**Bos taurus DDX39A, Spliceosome RNA helicase DDX39B**

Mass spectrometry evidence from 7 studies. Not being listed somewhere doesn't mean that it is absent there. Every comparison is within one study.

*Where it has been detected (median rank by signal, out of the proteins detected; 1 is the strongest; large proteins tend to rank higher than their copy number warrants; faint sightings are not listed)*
granulosa cells  no. 64 of 4100 (1 study)
myoblasts  no. 430 of 4800 (1 study)
blastocyst  no. 790 of 2200 (2 studies, 770 to 820)
rumen epithelium  no. 1400 of 3000 (1 study)
kidney  no. 3500 of 5200 (1 study)

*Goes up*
pools of 4 in vivo-developed embryos from Holstein donor cows | blastocyst vs 8-12 cell stage | 8.1× (n=4)

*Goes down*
primary bovine myoblast lines derived from skeletal muscle and expanded in culture | conventional differentiation medium vs undifferentiated myoblasts in myoblast medium | 2.8× (n=2)